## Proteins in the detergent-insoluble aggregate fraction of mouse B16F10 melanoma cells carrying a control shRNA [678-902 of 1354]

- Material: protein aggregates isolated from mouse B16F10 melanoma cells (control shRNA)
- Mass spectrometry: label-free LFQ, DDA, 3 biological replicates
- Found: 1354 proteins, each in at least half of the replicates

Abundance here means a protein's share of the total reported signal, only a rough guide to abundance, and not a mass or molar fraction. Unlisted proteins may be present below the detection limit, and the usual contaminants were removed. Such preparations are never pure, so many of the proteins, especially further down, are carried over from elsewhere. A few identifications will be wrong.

| Gene name | Accession | Protein name | Share (%) | Usual location |
| --- | --- | --- | --- | --- |
| Tmc6 | Q7TN60 | Transmembrane channel-like protein 6 | 0.014 | endoplasmic reticulum |
| Eif4a3 | Q91VC3 | Eukaryotic initiation factor 4A-III | 0.014 | nucleus and cytoplasm |
| Acaa1a/Acaa1b | Q921H8 | 3-ketoacyl-CoA thiolase A, peroxisomal | 0.014 | peroxisome |
| Mapre1 | Q61166 | Microtubule-associated protein RP/EB family member 1 | 0.014 | cytoplasm and cytoskeleton |
| Atp1a1/Atp1a3/Atp1a2 | Q8VDN2 | Sodium/potassium-transporting ATPase subunit alpha-1 | 0.014 | cell membrane and basolateral cell membrane |
| Cct8 | P42932 | T-complex protein 1 subunit theta | 0.014 | cytoplasm and cytoskeleton |
| Galnt7 | Q80VA0 | N-acetylgalactosaminyltransferase 7 | 0.014 | Golgi |
| Oxct1 | Q9D0K2 | Succinyl-CoA:3-ketoacid coenzyme A transferase 1, mitochondrial | 0.014 | mitochondrion |
| Vps25 | Q9CQ80 | Vacuolar protein-sorting-associated protein 25 | 0.014 | cytoplasm and endosome membrane |
| Suclg1 | Q9WUM5 | Succinate--CoA ligase [ADP/GDP-forming] subunit alpha, mitochondrial | 0.014 | mitochondrion |
| Farsb | Q9WUA2 | Phenylalanine--tRNA ligase beta subunit | 0.014 | cytoplasm |
| Cib1 | Q9Z0F4 | Calcium and integrin-binding protein 1 | 0.014 | membrane and cell membrane |
| G3bp2 | P97379 | Ras GTPase-activating protein-binding protein 2 | 0.013 | cytoplasm and stress granule |
| Csde1 | Q91W50 | Cold shock domain-containing protein E1 | 0.013 | cytoplasm and stress granule |
| Srprb | P47758 | Signal recognition particle receptor subunit beta | 0.013 | endoplasmic reticulum |
| Hnrnpll | Q921F4 | Heterogeneous nuclear ribonucleoprotein L-like | 0.013 |  |
| Eif3l | Q8QZY1 | Eukaryotic translation initiation factor 3 subunit L | 0.013 | cytoplasm |
| Atp6v1b2 | P62814 | V-type proton ATPase subunit B, brain isoform | 0.013 | apical cell membrane and melanosome |
| Nap1l4 | Q78ZA7 | Nucleosome assembly protein 1-like 4 | 0.013 | nucleus and cytoplasm |
| Stx12 | Q9ER00 | Syntaxin-12 | 0.013 | endosome membrane and Golgi |
| Snx9 | Q91VH2 | Sorting nexin-9 | 0.013 | cytoplasmic vesicle membrane and cell membrane |
| Ubap2l | Q80X50 | Ubiquitin-associated protein 2-like | 0.013 | nucleus and chromosome |
| Alg8 | Q6P8H8 | Dolichyl pyrophosphate Glc1Man9GlcNAc2 alpha-1,3-glucosyltransferase | 0.013 | endoplasmic reticulum |
| Fads2 | Q9Z0R9 | Acyl-CoA 6-desaturase | 0.013 | endoplasmic reticulum |
| Ank2 | Q8C8R3 | Ankyrin-2 | 0.013 | cytoplasm and cytoskeleton |
| Ssbp1 | Q9CYR0 | Single-stranded DNA-binding protein, mitochondrial | 0.013 | mitochondrion |
| Kiaa1328 | Q6NZK5 | Protein hinderin | 0.013 |  |
| Eif1/Eif1b | P48024 | Eukaryotic translation initiation factor 1 | 0.013 | cytoplasm |
| Eif4b | Q8BGD9 | Eukaryotic translation initiation factor 4B | 0.013 |  |
| Iqsec1 | Q8R0S2 | IQ motif and SEC7 domain-containing protein 1 | 0.013 | cytoplasm and nucleus |
| Snrpd3 | P62320 | Small nuclear ribonucleoprotein Sm D3 | 0.013 | cytoplasm and cytosol |
| Ranbp2 | Q9ERU9 | E3 SUMO-protein ligase RanBP2 | 0.013 | nucleus and nuclear pore complex |
| Nxf1 | Q99JX7 | Nuclear RNA export factor 1 | 0.013 | nucleus and nucleoplasm |
| Srp54 | P14576 | Signal recognition particle subunit SRP54 | 0.013 | nucleus and cytoplasm |
| Copg1 | Q9QZE5 | Coatomer subunit gamma-1 | 0.013 | cytoplasm and cytosol |
| Tmem33 | Q9CR67 | Transmembrane protein 33 | 0.013 | endoplasmic reticulum and melanosome |
| Cct5 | P80316 | T-complex protein 1 subunit epsilon | 0.013 | cytoplasm and cytoskeleton |
| Tmed5 | Q9CXE7 | Transmembrane emp24 domain-containing protein 5 | 0.013 | endoplasmic reticulum and Golgi |
| Epn2 | Q8CHU3 | Epsin-2 | 0.013 | cytoplasm |
| Eif3g | Q9Z1D1 | Eukaryotic translation initiation factor 3 subunit G | 0.013 | cytoplasm and nucleus |
| Dpy19l4 | A2AJQ3 | Probable C-mannosyltransferase DPY19L4 | 0.013 | membrane |
| Trim28 | Q62318 | Transcription intermediary factor 1-beta | 0.013 | nucleus |
| Alg12 | Q8VDB2 | Dol-P-Man:Man(7)GlcNAc(2)-PP-Dol alpha-1,6-mannosyltransferase | 0.013 | endoplasmic reticulum |
| Dync1li1 | Q8R1Q8 | Cytoplasmic dynein 1 light intermediate chain 1 | 0.013 | cytoplasm and chromosome |
| Dnajc25 | A2ALW5 | DnaJ homolog subfamily C member 25 | 0.013 | membrane |
| Poldip3 | Q8BG81 | Polymerase delta-interacting protein 3 | 0.012 | nucleus and cytoplasm |
| Hdlbp | Q8VDJ3 | Vigilin | 0.012 | cytoplasm and nucleus |
| Mthfd2 | P18155 | Bifunctional methylenetetrahydrofolate dehydrogenase/cyclohydrolase, mitochondrial | 0.012 | mitochondrion |
| Parl | Q5XJY4 | Presenilin-associated rhomboid-like protein, mitochondrial | 0.012 | mitochondrion and nucleus |
| Eif4g2 | Q62448 | Eukaryotic translation initiation factor 4 gamma 2 | 0.012 |  |
| Gpr89 | Q8BS95 | Golgi pH regulator | 0.012 | Golgi |
| Tjp2 | Q9Z0U1 | Tight junction protein 2 | 0.012 | cell junction and adherens junction |
| Alg2 | Q9DBE8 | Alpha-1,3/1,6-mannosyltransferase ALG2 | 0.012 | endoplasmic reticulum |
| Cyb5r3 | Q9DCN2 | NADH-cytochrome b5 reductase 3 | 0.012 | endoplasmic reticulum and mitochondrion |
| Dnm3 | Q8BZ98 | Dynamin-3 | 0.012 | cytoplasm and cytoskeleton |
| Actr1a | P61164 | Alpha-centractin | 0.012 | cytoplasm and cytoskeleton |
| Arhgdia | Q99PT1 | Rho GDP-dissociation inhibitor 1 | 0.012 | cytoplasm |
| Mogat1 | Q91ZV4 | 2-acylglycerol O-acyltransferase 1 | 0.012 | endoplasmic reticulum |
| Nckap1 | P28660 | Nck-associated protein 1 | 0.012 | cell membrane and cell projection |
| Emg1 | O35130 | Ribosomal RNA small subunit methyltransferase NEP1 | 0.012 | nucleus and nucleolus |
| Hnrnpul1 | Q8VDM6 | Heterogeneous nuclear ribonucleoprotein U-like protein 1 | 0.012 | nucleus |
| C1galt1 | Q9JJ06 | Glycoprotein-N-acetylgalactosamine 3-beta-galactosyltransferase 1 | 0.012 | membrane |
| Rnf213 | E9Q555 | E3 ubiquitin-protein ligase RNF213 | 0.012 | cytoplasm and cytosol |
| Sun2 | Q8BJS4 | SUN domain-containing protein 2 | 0.012 | nucleus and endosome membrane |
| Dgke | Q9R1C6 | Diacylglycerol kinase epsilon | 0.012 | membrane and cytoplasm |
| Hspa2 | P17156 | Heat shock-related 70 kDa protein 2 | 0.012 | cytoplasm and cytoskeleton |
| Phgdh | Q61753 | D-3-phosphoglycerate dehydrogenase | 0.012 |  |
| Msi2 | Q920Q6 | RNA-binding protein Musashi homolog 2 | 0.012 | cytoplasm |
| Pgam5 | Q8BX10 | Serine/threonine-protein phosphatase PGAM5, mitochondrial | 0.012 | mitochondrion |
| Ttc7b | E9Q6P5 | Tetratricopeptide repeat protein 7B | 0.012 | cytoplasm and cytosol |
| Tmc8 | Q7TN58 | Transmembrane channel-like protein 8 | 0.012 | endoplasmic reticulum and Golgi |
| C2cd3 | Q52KB6 | C2 domain-containing protein 3 | 0.012 | cytoplasm and cytoskeleton |
| Pomt1 | Q8R2R1 | Protein O-mannosyl-transferase 1 | 0.012 | endoplasmic reticulum |
| Vps45 | P97390 | Vacuolar protein sorting-associated protein 45 | 0.012 | Golgi and endosome membrane |
| Dnajb12 | Q9QYI4 | DnaJ homolog subfamily B member 12 | 0.012 | endoplasmic reticulum and nucleus |
| Calm3/Calm2/Calm1 | P0DP28 | Calmodulin-3 | 0.012 | cytoplasm and cytoskeleton |
| Rps21 | Q9CQR2 | Small ribosomal subunit protein eS21 | 0.012 | cytoplasm and cytosol |
| Nufip2 | Q5F2E7 | FMR1-interacting protein NUFIP2 | 0.012 | nucleus and cytoplasm |
| Prpf19 | Q99KP6 | Pre-mRNA-processing factor 19 | 0.012 | nucleus and nucleoplasm |
| Aldh2 | P47738 | Aldehyde dehydrogenase, mitochondrial | 0.012 | mitochondrion |
| Dolpp1 | Q9JMF7 | Dolichyldiphosphatase 1 | 0.012 | endoplasmic reticulum |
| Pgam1 | Q9DBJ1 | Phosphoglycerate mutase 1 | 0.012 |  |
| Keap1 | Q9Z2X8 | Kelch-like ECH-associated protein 1 | 0.012 | cytoplasm and nucleus |
| Smc2 | Q8CG48 | Structural maintenance of chromosomes protein 2 | 0.011 | nucleus and cytoplasm |
| Acad11 | Q80XL6 | Acyl-CoA dehydrogenase family member 11 | 0.011 | peroxisome and mitochondrion |
| Gigyf2 | Q6Y7W8 | GRB10-interacting GYF protein 2 | 0.011 |  |
| Aco2 | Q99KI0 | Aconitate hydratase, mitochondrial | 0.011 | mitochondrion |
| Steap3 | Q8CI59 | Metalloreductase STEAP3 | 0.011 | endosome membrane |
| Slc27a1 | Q60714 | Long-chain fatty acid transport protein 1 | 0.011 | cell membrane and mitochondrion |
| Dclk1 | Q9JLM8 | Serine/threonine-protein kinase DCLK1 | 0.011 |  |
| Cdc42bpb | Q7TT50 | Serine/threonine-protein kinase MRCK beta | 0.011 | cytoplasm and cell membrane |
| Ccdc50 | Q810U5 | Coiled-coil domain-containing protein 50 | 0.011 | cytoplasm |
| Rab7a | P51150 | Ras-related protein Rab-7a | 0.011 | cytoplasmic vesicle and phagosome membrane |
| Skp1 | Q9WTX5 | S-phase kinase-associated protein 1 | 0.011 |  |
| Vrk2 | Q8BN21 | Serine/threonine-protein kinase VRK2 | 0.011 | cytoplasm and endoplasmic reticulum |
| Atp6v0a1 | Q9Z1G4 | V-type proton ATPase 116 kDa subunit a 1 | 0.011 | cytoplasmic vesicle and clathrin-coated vesicle membrane |
| Arf4 | P61750 | ADP-ribosylation factor 4 | 0.011 | Golgi and membrane |
| Maco1 | Q7TQE6 | Macoilin | 0.011 | rough endoplasmic reticulum membrane and nucleus |
| Dnajc7 | Q9QYI3 | DnaJ homolog subfamily C member 7 | 0.011 | cytoplasm and nucleus |
| Lsm14b | Q8CGC4 | Protein LSM14 homolog B | 0.011 | cytoplasm and cytoplasmic ribonucleoprotein granule |
| Mars1 | Q68FL6 | Methionine--tRNA ligase, cytoplasmic | 0.011 | cytoplasm and cytosol |
| Mpc2 | Q9D023 | Mitochondrial pyruvate carrier 2 | 0.011 | mitochondrion |
| H2ax/H2ac21 | P27661 | Histone H2AX | 0.011 | nucleus and chromosome |
| Atp5pb | Q9CQQ7 | ATP synthase peripheral stalk subunit b, mitochondrial | 0.011 | mitochondrion |
| Atp2c1 | Q80XR2 | Calcium-transporting ATPase type 2C member 1 | 0.011 | Golgi |
| Stk4 | Q9JI11 | Serine/threonine-protein kinase 4 | 0.011 | cytoplasm and nucleus |
| Lmbrd2 | Q8C561 | G-protein coupled receptor-associated protein LMBRD2 | 0.011 | cell membrane |
| Tdrd3 | Q91W18 | Tudor domain-containing protein 3 | 0.011 | cytoplasm and nucleus |
| Tubb6 | Q922F4 | Tubulin beta-6 chain | 0.011 | cytoplasm and cytoskeleton |
| FAM120A | Q6A0A9 | Constitutive coactivator of PPAR-gamma-like protein 1 | 0.011 | cytoplasm and cell membrane |
| Purb | O35295 | Transcriptional regulator protein Pur-beta | 0.011 | nucleus |
| Oas1a | P11928 | 2'-5'-oligoadenylate synthase 1A | 0.011 | cytoplasm and mitochondrion |
| Tyrp1 | P07147 | 5,6-dihydroxyindole-2-carboxylic acid oxidase | 0.011 | melanosome membrane |
| Bud31 | Q6PGH1 | Protein BUD31 homolog | 0.011 | nucleus |
| Alg9 | Q8VDI9 | Alpha-1,2-mannosyltransferase ALG9 | 0.011 | endoplasmic reticulum |
| Actn4 | P57780 | Alpha-actinin-4 | 0.011 | nucleus and cytoplasm |
| Eif6 | O55135 | Eukaryotic translation initiation factor 6 | 0.011 | cytoplasm and nucleus |
| Atp5mf | P56135 | ATP synthase F(0) complex subunit f, mitochondrial | 0.011 | mitochondrion |
| Eif3f | Q9DCH4 | Eukaryotic translation initiation factor 3 subunit F | 0.011 | cytoplasm |
| Xrcc5 | P27641 | X-ray repair cross-complementing protein 5 | 0.011 | nucleus and nucleolus |
| Bzw1 | Q9CQC6 | eIF5-mimic protein 2 | 0.011 |  |
| Timm50 | Q9D880 | Mitochondrial import inner membrane translocase subunit TIM50 | 0.011 | mitochondrion |
| Cers2 | Q924Z4 | Ceramide synthase 2 | 0.01 | endoplasmic reticulum |
| Iars1 | Q8BU30 | Isoleucine--tRNA ligase, cytoplasmic | 0.01 | cytoplasm and cytosol |
| Mtmr10 | Q7TPM9 | Myotubularin-related protein 10 | 0.01 |  |
| Lars1 | Q8BMJ2 | Leucine--tRNA ligase, cytoplasmic | 0.01 | cytoplasm |
| Bscl2 | Q9Z2E9 | Seipin | 0.01 | endoplasmic reticulum and lipid droplet |
| Galnt2 | Q6PB93 | Polypeptide N-acetylgalactosaminyltransferase 2 | 0.01 | Golgi and secreted |
| Septin11 | Q8C1B7 | Septin-11 | 0.01 | cytoplasm and cytoskeleton |
| Irak1bp1 | Q9ESJ7 | Interleukin-1 receptor-associated kinase 1-binding protein 1 | 0.01 | cytoplasm and nucleus |
| Sec23b | Q9D662 | Protein transport protein Sec23B | 0.01 | cytoplasmic vesicle and copii-coated vesicle membrane |
| Cdk1 | P11440 | Cyclin-dependent kinase 1 | 0.01 | nucleus and cytoplasm |
| Igf2bp3 | Q9CPN8 | Insulin-like growth factor 2 mRNA-binding protein 3 | 0.01 | nucleus and cytoplasm |
| Prickle1 | Q3U5C7 | Prickle-like protein 1 | 0.01 | nucleus and cytoplasm |
| Txlna | Q6PAM1 | Alpha-taxilin | 0.01 |  |
| Chchd6 | Q91VN4 | MICOS complex subunit Mic25 | 0.01 | mitochondrion |
| Cybc1 | Q3TYS2 | Cytochrome b-245 chaperone 1 | 0.01 | endoplasmic reticulum |
| P4hb | P09103 | Protein disulfide-isomerase | 0.01 | endoplasmic reticulum and melanosome |
| Trio | Q0KL02 | Triple functional domain protein | 0.01 | cytoplasm and cell projection |
| Hspa14 | Q99M31 | Heat shock 70 kDa protein 14 | 0.01 | cytoplasm and cytosol |
| Rbms2 | Q8VC70 | RNA-binding motif, single-stranded-interacting protein 2 | 0.01 | nucleus |
| Rab5c | P35278 | Ras-related protein Rab-5C | 0.01 | cell membrane and early endosome membrane |
| Kpnb1 | P70168 | Importin subunit beta-1 | 0.01 | cytoplasm and nucleus |
| Slc30a5 | Q8R4H9 | Proton-coupled zinc antiporter SLC30A5 | 0.01 | Golgi and cytoplasmic vesicle |
| Rab12 | P35283 | Ras-related protein Rab-12 | 0.01 | recycling endosome membrane and lysosome |
| Hk1 | P17710 | Hexokinase-1 | 0.01 | mitochondrion and cytoplasm |
| Tmem126a | Q9D8Y1 | Transmembrane protein 126A | 0.01 | mitochondrion |
| Tsg101 | Q61187 | Tumor susceptibility gene 101 protein | 0.01 | cytoplasm and early endosome membrane |
| Rbmxl1/Rbmx | Q91VM5 | RNA binding motif protein, X-linked-like-1 | 0.0099 | nucleus |
| Wwp2 | Q9DBH0 | NEDD4-like E3 ubiquitin-protein ligase WWP2 | 0.0099 | nucleus |
| Tm9sf2 | P58021 | Transmembrane 9 superfamily member 2 | 0.0099 | endosome membrane and Golgi |
| Srpra | Q9DBG7 | Signal recognition particle receptor subunit alpha | 0.0099 | endoplasmic reticulum |
| Kcnab2 | P62482 | Voltage-gated potassium channel subunit beta-2 | 0.0099 | cytoplasm and membrane |
| Erlin2 | Q8BFZ9 | Erlin-2 | 0.0098 | endoplasmic reticulum |
| Ttn | A2ASS6 | Titin | 0.0098 | cytoplasm and nucleus |
| Msh6 | P54276 | DNA mismatch repair protein Msh6 | 0.0098 | nucleus and chromosome |
| Dtx2 | Q8R3P2 | Probable E3 ubiquitin-protein ligase DTX2 | 0.0097 | cytoplasm and nucleus |
| Dhrs4 | Q99LB2 | Dehydrogenase/reductase SDR family member 4 | 0.0097 | peroxisome |
| Eif3i | Q9QZD9 | Eukaryotic translation initiation factor 3 subunit I | 0.0097 | cytoplasm |
| St7/St7l | Q99M96 | Suppressor of tumorigenicity 7 protein | 0.0097 | membrane |
| Fubp1 | Q91WJ8 | Far upstream element-binding protein 1 | 0.0096 | nucleus |
| Tes | P47226 | Testin | 0.0096 | cytoplasm and cell junction |
| Arl8b | Q9CQW2 | ADP-ribosylation factor-like protein 8B | 0.0096 | late endosome membrane and lysosome |
| Cand1 | Q6ZQ38 | Cullin-associated NEDD8-dissociated protein 1 | 0.0096 | cytoplasm and nucleus |
| Cpeb4 | Q7TN98 | Cytoplasmic polyadenylation element-binding protein 4 | 0.0095 | cytoplasm and cell projection |
| Mcm3 | P25206 | DNA replication licensing factor MCM3 | 0.0095 | nucleus and chromosome |
| Eif2ak2 | Q03963 | Interferon-induced, double-stranded RNA-activated protein kinase | 0.0094 | cytoplasm and nucleus |
| Rnf114 | Q9ET26 | E3 ubiquitin-protein ligase RNF114 | 0.0094 | cytoplasm and nucleus |
| Pdia3 | P27773 | Protein disulfide-isomerase A3 | 0.0094 | endoplasmic reticulum and melanosome |
| Ctsd | P18242 | Cathepsin D | 0.0094 | lysosome and melanosome |
| Ube2i | P63280 | SUMO-conjugating enzyme UBC9 | 0.0094 | nucleus and cytoplasm |
| Mreg | Q6NVG5 | Melanoregulin | 0.0094 | apical cell membrane and melanosome membrane |
| Tra2b | P62996 | Transformer-2 protein homolog beta | 0.0094 | nucleus |
| Mcm2 | P97310 | DNA replication licensing factor MCM2 | 0.0094 | nucleus and chromosome |
| Itsn2 | Q9Z0R6 | Intersectin-2 | 0.0093 | cytoplasm |
| Rhog | P84096 | Rho-related GTP-binding protein RhoG | 0.0093 | cell membrane |
| Srp19 | Q9D7A6 | Signal recognition particle 19 kDa protein | 0.0093 | cytoplasm and nucleus |
| Hmox2 | O70252 | Heme oxygenase 2 | 0.0093 | microsome membrane and endoplasmic reticulum |
| Cbr4 | Q91VT4 | 3-oxoacyl-[acyl-carrier-protein] reductase | 0.0093 | mitochondrion |
| Atp9b | P98195 | Probable phospholipid-transporting ATPase IIB | 0.0092 | Golgi |
| Mcm4 | P49717 | DNA replication licensing factor MCM4 | 0.0092 | nucleus and chromosome |
| Dhx9 | O70133 | ATP-dependent RNA helicase A | 0.0092 | nucleus and nucleoplasm |
| Ndufa9 | Q9DC69 | NADH dehydrogenase [ubiquinone] 1 alpha subcomplex subunit 9, mitochondrial | 0.0092 | mitochondrion |
| Ilk | O55222 | Scaffold protein ILK | 0.0091 | cell junction and focal adhesion |
| Asns | Q61024 | Asparagine synthetase [glutamine-hydrolyzing] | 0.0091 |  |
| Eloc | P83940 | Elongin-C | 0.0091 | nucleus |
| Vps26b | Q8C0E2 | Vacuolar protein sorting-associated protein 26B | 0.0091 | cytoplasm and membrane |
| Hmgb3 | O54879 | High mobility group protein B3 | 0.009 | nucleus and chromosome |
| Vps28 | Q9D1C8 | Vacuolar protein sorting-associated protein 28 homolog | 0.009 | cell membrane and late endosome membrane |
| Csnk1g2 | Q8BVP5 | Casein kinase I isoform gamma-2 | 0.009 | cytoplasm and cell cortex |
| Capza1 | P47753 | F-actin-capping protein subunit alpha-1 | 0.009 | cytoplasm and cytoskeleton |
| Nudcd1 | Q6PIP5 | NudC domain-containing protein 1 | 0.009 | cytoplasm and nucleus |
| Larp4 | Q8BWW4 | La-related protein 4 | 0.009 | cytoplasm and stress granule |
| Set | Q9EQU5 | Protein SET | 0.0089 | cytoplasm and cytosol |
| Glg1 | Q61543 | Golgi apparatus protein 1 | 0.0089 | cell membrane and Golgi |
| Larp1 | Q6ZQ58 | La-related protein 1 | 0.0089 | cytoplasm and cytoplasmic granule |
| Nsf | P46460 | Vesicle-fusing ATPase | 0.0089 | cytoplasm |
| Gosr1 | O88630 | Golgi SNAP receptor complex member 1 | 0.0089 | Golgi |
| Ppp2r1a | Q76MZ3 | Serine/threonine-protein phosphatase 2A 65 kDa regulatory subunit A alpha isoform | 0.0088 | cytoplasm and nucleus |
| Jup | Q02257 | Junction plakoglobin | 0.0088 | cell junction and adherens junction |
| Nme2 | Q01768 | Nucleoside diphosphate kinase B | 0.0088 | cytoplasm and cell projection |
| Ywhag | P61982 | 14-3-3 protein gamma | 0.0087 | cytoplasm and cytosol |
| Rsl1d1 | Q8BVY0 | Ribosomal L1 domain-containing protein 1 | 0.0087 | nucleus and nucleolus |
| Stau1 | Q9Z108 | Double-stranded RNA-binding protein Staufen homolog 1 | 0.0086 | cytoplasm and rough endoplasmic reticulum |
| Slc7a1 | Q09143 | High affinity cationic amino acid transporter 1 | 0.0086 | cell membrane |
| Clcn7 | O70496 | H(+)/Cl(-) exchange transporter 7 | 0.0086 | lysosome |
| Srsf5 | O35326 | Serine/arginine-rich splicing factor 5 | 0.0086 | nucleus |
| Fut8 | Q9WTS2 | Alpha-(1,6)-fucosyltransferase | 0.0086 | Golgi |
| Ptpn2 | Q06180 | Tyrosine-protein phosphatase non-receptor type 2 | 0.0086 | endoplasmic reticulum and nucleus |
| Naa35 | Q6PHQ8 | N-alpha-acetyltransferase 35, NatC auxiliary subunit | 0.0086 | cytoplasm |
| Eif5 | P59325 | Eukaryotic translation initiation factor 5 | 0.0086 | cytoplasm |
| Spred1 | Q924S8 | Sprouty-related, EVH1 domain-containing protein 1 | 0.0085 | cell membrane and membrane |
| Gk | Q64516 | Glycerol kinase | 0.0085 | mitochondrion and nucleus |
| Myo1b | P46735 | Unconventional myosin-Ib | 0.0085 |  |
| Rars1 | Q9D0I9 | Arginine--tRNA ligase, cytoplasmic | 0.0085 | cytoplasm and cytosol |
| Snrpd1 | P62315 | Small nuclear ribonucleoprotein Sm D1 | 0.0085 | cytoplasm and cytosol |
| Elob | P62869 | Elongin-B | 0.0084 | nucleus |
| Ckap5 | A2AGT5 | Cytoskeleton-associated protein 5 | 0.0084 | cytoplasm and cytoskeleton |
| Eif2a | Q8BJW6 | Eukaryotic translation initiation factor 2A | 0.0084 |  |
| Pomgnt2 | Q8BW41 | Protein O-linked-mannose beta-1,4-N-acetylglucosaminyltransferase 2 | 0.0083 | endoplasmic reticulum |
| Myo1c | Q9WTI7 | Unconventional myosin-Ic | 0.0083 | cytoplasm and nucleus |
| Eif3e | P60229 | Eukaryotic translation initiation factor 3 subunit E | 0.0083 | cytoplasm and nucleus |
| Srsf9 | Q9D0B0 | Serine/arginine-rich splicing factor 9 | 0.0083 | nucleus |
| Fkbp4 | P30416 | Peptidyl-prolyl cis-trans isomerase FKBP4 | 0.0083 | cytoplasm and cytosol |
| Luc7l | Q9CYI4 | Putative RNA-binding protein Luc7-like 1 | 0.0083 |  |